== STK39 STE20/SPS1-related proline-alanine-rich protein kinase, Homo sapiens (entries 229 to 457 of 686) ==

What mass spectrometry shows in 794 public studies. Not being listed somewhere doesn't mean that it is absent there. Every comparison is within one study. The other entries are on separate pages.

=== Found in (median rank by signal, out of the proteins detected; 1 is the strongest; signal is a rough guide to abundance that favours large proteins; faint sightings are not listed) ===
• right ventricle myocardium — #1600 of 2600 (1 study)
• embryonic stem cells — #3000 of 9300 (2 studies, 2800 to 3300)
• RC-K8 cells — #2800 of 7800 (1 study)
• CD4+CCR6+ T cells — #2200 of 5000 (1 study)
• iPSC-derived myoblasts — #2400 of 5700 (1 study)
• 1321N1 cells — #3300 of 11000 (1 study)
• tonsil — #2200 of 5000 (1 study)
• SUP-T1 cells — #1600 of 2700 (2 studies, 1400 to 1900)
• OPM-2 cells — #2900 of 8100 (1 study)
• NCI-H2030 cells — #2400 of 5600 (2 studies, 2200 to 2600)
• NT2-D1 cells — #2200 of 4800 (1 study)
• pericytes — #2600 of 6500 (1 study)
• SNU-387 cells — #2500 of 6300 (2 studies, 1700 to 3400)
• pluripotent stem cell-derived neurons — #2000 of 4100 (1 study)
• SW620 cells — #2600 of 6700 (4 studies, 1800 to 3800)
• dorsolateral prefrontal cortex — #1700 of 2800 (1 study)
• CFPAC-1 cells — #1500 of 2300 (1 study)
• middle temporal gyrus — #1800 of 3200 (1 study)
• iPSC-derived cortical neurons — #2400 of 5500 (2 studies, 1800 to 2900)
• HepG2 cells — #2700 of 7200 (15 studies, middle half 2100 to 3100)
• BT-20 cells — #2900 of 8100 (1 study)
• LOUCY cells — #1900 of 3600 (1 study)
• SK-MEL-147 cells — #2900 of 8000 (1 study)
• HEK293T cells — #2600 of 6700 (24 studies, middle half 2200 to 3700)
• Ishikawa cells — #2700 of 6800 (1 study)
• naive T cells — #2400 of 5400 (1 study)
• SW1463 cells — #3000 of 8600 (1 study)
• NALM-6 cells — #2900 of 8100 (1 study)
• EGI-1 cells — #2500 of 5800 (1 study)
• colon — #2200 of 4400 (4 studies, 940 to 2800)
• HFF-1 cells — #2800 of 7200 (2 studies, 2200 to 3300)
• pericytes (Homo sapiens with Human immunodeficiency virus 1 with Severe acute respiratory syndrome coronavirus 2) — #2700 of 6500 (1 study)
• SK-N-BE(2)-C cells — #2300 of 4700 (1 study)
• HEK293 cells — #2800 of 7100 (32 studies, middle half 2300 to 3500)
• iPSC-derived dopaminergic neurons — #3100 of 8800 (1 study)
• MEL202 R625G-DEG cells — #3000 of 7900 (1 study)
• tumor pericytes — #2500 of 5600 (1 study)
• breast tumor — #2700 of 6700 (1 study)
• GAMG cells — #2800 of 7000 (2 studies, 2700 to 2900)
• 2-cell embryo — #2600 of 6100 (1 study)
• testis — #2500 of 5700 (1 study)
• neural progenitor cells — #2900 of 7300 (3 studies, 1600 to 3100)
• bronchial epithelial cells — #2300 of 4600 (2 studies, 1700 to 2800)
• MM.1S cells — #2600 of 5900 (7 studies, 2200 to 3200)
• neuroblastoma cells — #2100 of 3800 (1 study)
• SW480 cells — #2900 of 7400 (6 studies, 2000 to 3700)
• myotubes — #2300 of 4800 (1 study)
• skin fibroblasts — #2200 of 4300 (6 studies, 1500 to 5700)
• VL-17A cells — #2600 of 6100 (1 study)
• pericytes (Homo sapiens with Severe acute respiratory syndrome coronavirus 2) — #2700 of 6500 (1 study)
• ovarian clear cell carcinoma cells — #2700 of 6100 (1 study)
• bronchial epithelial cells (Homo sapiens with Severe acute respiratory syndrome coronavirus 2) — #2500 of 5400 (1 study)
• uterine fluid — #1700 of 2400 (1 study)
• Burkitt lymphoma tumor — #2400 of 4900 (1 study)
• skin-derived mast cells — #2200 of 4100 (1 study)
• medulla oblongata — #1800 of 2900 (1 study)
• A549 cells (Homo sapiens with Severe acute respiratory syndrome coronavirus 2) — #2700 of 6000 (2 studies, 2000 to 3400)
• luminal progenitor cells — #2600 of 5800 (1 study)
• mesenchymal stem cells — #2700 of 6300 (3 studies, 1900 to 2800)
• 22Rv1 cells — #2500 of 5200 (5 studies, 1800 to 3600)
• SKOV3-IP1 cells — #2800 of 6300 (1 study)
• BxPC-3 cells — #2000 of 3400 (2 studies, 2000 to 2100)
• double-positive cells — #2600 of 5800 (1 study)
• bronchial epithelial cells (Homo sapiens with Severe acute respiratory syndrome-related coronavirus) — #2600 of 5400 (1 study)
• OCI-AML2 cells — #2300 of 4400 (2 studies, 1400 to 3200)
• medulloblastoma — #3100 of 7700 (2 studies, 2100 to 4000)
• olfactory mucosa — #2000 of 3300 (1 study)
• HBEC3-KT cells — #2400 of 4600 (1 study)
• cartilage chondrocytes — #2000 of 3100 (1 study)
• THP-1 macrophages (Homo sapiens with Vaccinia virus) — #3000 of 7200 (1 study)
• BLM cells — #3100 of 7700 (1 study)
• cerebral organoids — #2900 of 6500 (6 studies, 980 to 4000)
• cancer cell lines — #3000 of 6900 (2 studies, 2600 to 3300)
• iPSC-derived astrocytes — #2900 of 6800 (4 studies, 1900 to 4400)
• A2780 cells — #3100 of 7300 (3 studies, 1200 to 3400)
• nasal epithelium ALI culture — #2400 of 4300 (1 study)
• PeTa cells — #2200 of 3700 (1 study)
• MOLT-4 cells — #2700 of 5600 (2 studies, 1900 to 3500)
• gastric cancer cell lines — #3100 of 7500 (1 study)
• Panc-1 cells — #3200 of 7800 (3 studies, 2400 to 3700)
• bone marrow mesenchymal stem cells — #2700 of 5500 (2 studies, 2600 to 2700)
• JHOC-5 cells — #3000 of 6900 (2 studies, 2800 to 3200)
• RKO cells — #2900 of 6500 (6 studies, 2100 to 4300)
• HPNE cells — #2600 of 4900 (1 study)
• PL-21 cells — #2800 of 5700 (1 study)
• BJ-5ta cells — #2900 of 6400 (1 study)
• patient-derived glioblastoma cells — #2300 of 4100 (1 study)
• interventricular septum — #2700 of 5400 (1 study)
• Ramos cells — #3000 of 6600 (3 studies, 2800 to 3000)
• T-REx-293 cells — #3500 of 8900 (1 study)
• choroid plexus organoids — #2900 of 6300 (1 study)
• CD4+ T cells — #3300 of 7700 (2 studies, 1300 to 5300)
• foreskin fibroblasts — #3200 of 7200 (1 study)
• BT40 cells — #2500 of 4600 (1 study)
• Huh7 cells — #3400 of 8600 (4 studies, 700 to 4300)
• DLD-1 cells — #3500 of 8900 (3 studies, 2000 to 3700)
• bone marrow mesenchymal progenitor cells — #2200 of 3500 (1 study)
• A549 cells — #3100 of 6700 (20 studies, middle half 2500 to 3400)
• valve interstitial cells — #3300 of 7600 (1 study)
• exocrine pancreas parenchyma — #2900 of 5900 (1 study)
• peripheral blood mononuclear cells — #3000 of 6300 (3 studies, 2000 to 3400)
• paraganglioma — #2200 of 3500 (1 study)
• pancreatic tumor epithelium — #2100 of 3200 (1 study)
• Merkel cell carcinoma xenograft tumor (Homo sapiens with Mus musculus) — #3900 of 11000 (1 study)
• breast — #3000 of 6600 (2 studies, 2900 to 3200)
• nasal epithelium ALI culture (Homo sapiens with Severe acute respiratory syndrome coronavirus 2) — #2500 of 4300 (1 study)
• diffuse intrinsic pontine glioma cells — #2300 of 3800 (1 study)
• NCI-H1975 cells — #3400 of 7900 (1 study)
• A549 cells (Homo sapiens with Simian adenovirus Y25 with Severe acute respiratory syndrome coronavirus 2) — #3000 of 6400 (1 study)
• epidermis of skin equivalent — #2300 of 3700 (1 study)
• HFFF2 cells (Homo sapiens with Human betaherpesvirus 5) — #3100 of 6800 (1 study)
• UPMM3 cells — #2100 of 3200 (1 study)
• U251 cells — #3100 of 6600 (2 studies, 3000 to 3200)
• Caki-2 cells — #2200 of 3300 (1 study)
• IGROV1 cells — #2700 of 5200 (1 study)
• ML-2 cells — #2900 of 5800 (1 study)
• MCF7 and T47D cells — #3300 of 7400 (1 study)
• P12-ICHIKAWA cells — #2200 of 3300 (1 study)
• MCF7 cells — #3100 of 6400 (17 studies, middle half 2400 to 3300)
• SUM159PT cells — #3100 of 6400 (2 studies, 3000 to 3100)
• CA1 region of hippocampus — #2800 of 5300 (1 study)
• KMS-34 cells — #2600 of 4700 (1 study)
• JSQ-3 cells — #2200 of 3300 (1 study)
• MDA-MB-231 cells — #3000 of 6000 (18 studies, middle half 2700 to 3300)
• motor cortex — #2100 of 3000 (1 study)
• SK-N-SH cells (Homo sapiens with Severe acute respiratory syndrome coronavirus 2) — #2600 of 4600 (1 study)
• BT-549 cells — #3000 of 6100 (2 studies, 2900 to 3100)
• SK-MEL-239 cells — #2600 of 4700 (1 study)
• teratoma — #2200 of 3400 (1 study)
• KGN cells — #2500 of 4100 (3 studies, 2000 to 2500)
• ARPE-19 cells — #3100 of 6600 (2 studies, 2900 to 3400)
• N/TERT keratinocytes — #2700 of 4700 (1 study)
• cardiac microtissue — #2200 of 3300 (1 study)
• pluripotent stem cells — #2900 of 5600 (1 study)
• iPSC-derived cardiac cells — #3200 of 6800 (1 study)
• MDA-MB-231-LM2 cells — #2900 of 5600 (1 study)
• SCC61 cells — #2300 of 3300 (1 study)
• SK-OV-3 cells — #2600 of 4400 (2 studies, 2500 to 2700)
• tumor — #3100 of 6200 (1 study)
• H1299 cells — #3000 of 5900 (2 studies, 2300 to 3700)
• coronary artery smooth muscle cells — #2400 of 3800 (1 study)
• cultured cancer cells — #3600 of 8300 (1 study)
• differentiated neurons — #2200 of 3200 (1 study)
• neurons — #3000 of 5800 (1 study)
• bone marrow stromal stem cells — #2400 of 3700 (1 study)
• HSMM-C3 cells — #2500 of 4100 (1 study)
• astrocytes — #2800 of 4800 (2 studies, 2000 to 3500)
• meibomian gland carcinoma cells — #2400 of 3800 (1 study)
• HSB-2 cells — #2300 of 3300 (1 study)
• neural stem cells — #3700 of 8400 (2 studies, 2400 to 4900)
• HT-1080 cells — #2700 of 4600 (4 studies, 1800 to 2800)
• ME-1 cells — #3100 of 5800 (1 study)
• pancreatic duct-like organoids — #2900 of 5200 (2 studies, 2100 to 3700)
• HUVEC — #3300 of 6500 (5 studies, 2300 to 4500)
• melanoma — #3500 of 7400 (2 studies, 3300 to 3600)
• induced pluripotent stem cells — #3600 of 7900 (10 studies, middle half 3300 to 4100)
• HFF-1 cells (Homo sapiens with Human betaherpesvirus 5) — #2900 of 5100 (1 study)
• BT-474 cells — #3200 of 6100 (3 studies, 2600 to 3300)
• A549 cells (Homo sapiens with Human adenovirus C serotype 5) — #3000 of 5600 (1 study)
• lung — #3500 of 7300 (4 studies, 2700 to 4300)
• myocardium — #3200 of 6000 (1 study)
• pancreatic islets — #3100 of 5800 (2 studies, 2800 to 3400)
• SK-MEL-28 cells — #4300 of 11000 (1 study)
• EBC-1 cells — #3500 of 7100 (1 study)
• AGS cells — #3300 of 6400 (2 studies, 3200 to 3400)
• MD55A3 cells — #3600 of 7700 (1 study)
• THP-1 macrophages — #3100 of 5500 (3 studies, 2000 to 3300)
• hepatic stellate cells — #3400 of 6400 (1 study)
• iPSC-derived macrophages — #4000 of 9100 (1 study)
• A431 cells — #3700 of 7900 (1 study)
• K562 cells — #3800 of 8200 (4 studies, 3200 to 5100)
• ES-2 cells — #2900 of 4800 (1 study)
• leukemic stem/progenitor cells — #3700 of 7800 (1 study)
• DU145 cells — #3400 of 6200 (2 studies, 3000 to 3600)
• mesangial cells — #3500 of 6800 (1 study)
• liver endothelial cells — #3900 of 8400 (1 study)
• SW1990 cells — #3600 of 7000 (1 study)
• LPS141 cells — #3500 of 6600 (1 study)
• granulosa cells — #3100 of 5200 (2 studies, 2900 to 3300)
• Ewing sarcoma xenograft tumors (Homo sapiens with Mus musculus) — #3200 of 5600 (1 study)
• MCF10A cells — #3700 of 7200 (5 studies, 1700 to 4400)
• BE(2)-C cells — #3200 of 5400 (2 studies, 2300 to 4000)
• MDA-MB-468 cells — #3900 of 8200 (2 studies, 3000 to 4800)
• iPSC-derived midbrain progenitor cells — #3500 of 6700 (1 study)
• brain endothelial cells — #4000 of 8500 (1 study)
• Caco-2 cells (Homo sapiens with Severe acute respiratory syndrome coronavirus 2) — #3400 of 6300 (2 studies, 2800 to 4100)
• left atrium — #3200 of 5300 (1 study)
• SKM-1 cells — #3400 of 6000 (1 study)
• A549-ACE2 cells (Homo sapiens with Severe acute respiratory syndrome-related coronavirus) — #3300 of 5700 (1 study)
• LGG275 astrocytoma cells — #3200 of 5300 (1 study)
• pancreatic stroma — #3200 of 5300 (1 study)
• Hs 578T cells — #3300 of 5600 (2 studies, 3000 to 3600)
• GSC456 glioblastoma stem cells — #3700 of 7000 (1 study)
• MelJuSo cells — #3600 of 6700 (1 study)
• lung endothelial cells — #4100 of 8500 (1 study)
• transplanted colon organoids — #3000 of 4700 (1 study)
• LNCaP AI cells — #3600 of 6700 (1 study)
• giant cell tumor of bone cells — #3700 of 7000 (1 study)
• kidney endothelial cells — #4100 of 8500 (1 study)
• iPSC-derived microglia — #3600 of 6700 (2 studies, 3500 to 3700)
• AML cells — #3500 of 6300 (2 studies, 3200 to 3900)
• medulloblastoma tumor — #4100 of 8300 (1 study)
• trophectoderm-like cells — #4200 of 8600 (1 study)
• SU.86.86 cells — #4000 of 7900 (1 study)
• Huh1 cells — #3400 of 5900 (2 studies, 1900 to 5000)
• THP-1 cells — #3500 of 6100 (7 studies, 1600 to 4000)
• astrocytes (Homo sapiens with Severe acute respiratory syndrome coronavirus 2) — #3400 of 5600 (1 study)
• U2OS cells — #3800 of 7100 (6 studies, 700 to 5700)
• OVCAR-8 cells — #3600 of 6300 (2 studies, 3300 to 3900)
• Huh7 xenograft tumor (Homo sapiens with Mus musculus) — #3000 of 4400 (1 study)
• mobilized peripheral blood CD34+ cells — #4100 of 8300 (1 study)
• OCI-AML3 cells — #3300 of 5200 (2 studies, 2500 to 4100)
• right atrium — #3300 of 5200 (2 studies, 3200 to 3400)
• A673 cells — #3500 of 5900 (2 studies, 3300 to 3800)
• Caco-2 cells — #3800 of 6800 (3 studies, 830 to 4000)
• Ewing sarcoma cells — #4000 of 7300 (1 study)
• Flp-In T-REx 293 cells — #4200 of 8300 (1 study)
• lung microvascular endothelial cells — #3100 of 4600 (1 study)
• KG-1a cells — #3600 of 6000 (1 study)
• Kasumi-1 cells — #3100 of 4500 (1 study)
• CD34+ hematopoietic stem/progenitor cells — #3900 of 7000 (1 study)
• aortic endothelial cells — #4300 of 8600 (1 study)
• A549-ACE2 cells (Homo sapiens with Severe acute respiratory syndrome coronavirus 2) — #3500 of 5700 (3 studies, 3500 to 3900)
• coronary artery endothelial cells — #3200 of 4800 (2 studies, 3200 to 3300)
• A375 cells — #4000 of 7200 (4 studies, 2800 to 5100)
• OV81.2 cells — #4000 of 7200 (1 study)
• cultured adipocytes — #3700 of 6000 (1 study)
• OCI-AML5 cells — #3700 of 5900 (1 study)
• Mono-Mac-6 cells — #3700 of 6000 (1 study)